# Pseudouridine synthase family protein (At3g04820), Arabidopsis thaliana

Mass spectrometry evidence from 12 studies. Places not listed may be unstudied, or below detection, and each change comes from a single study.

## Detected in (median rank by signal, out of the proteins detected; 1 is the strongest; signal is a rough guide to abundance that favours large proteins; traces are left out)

- mature pollen: #2100 of 3700 (1 study)
- whole plant: #3100 of 7700 (2 studies, 2100 to 4000)
- cultured cells: #2600 of 5100 (2 studies, 1100 to 4000)
- seedling: #3200 of 6100 (5 studies, 2200 to 4400)
- cell suspension culture: #3300 of 4800 (1 study)

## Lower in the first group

- Arabidopsis thaliana plants; carbon starvation vs control with carbon, in atg5 knockout: quantified only in atg5 control (n=4)
- Arabidopsis thaliana plants; carbon starvation vs control with carbon, in atg7 knockout: quantified only in atg7 control (n=4)
- Arabidopsis thaliana plants; nitrogen starvation vs control with nitrogen, in atg7 knockout: 1.5× (n=4)
- Arabidopsis thaliana plants; nitrogen starvation vs control with nitrogen, in atg8 nine-gene mutant: 1.8× (n=4)

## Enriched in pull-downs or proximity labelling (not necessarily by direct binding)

- pull-downs with beads from nucleoplasmic protein extract of Arabidopsis thaliana; AtGRP7 RNA-bait pull-down vs empty beads: 3.5× (n=4)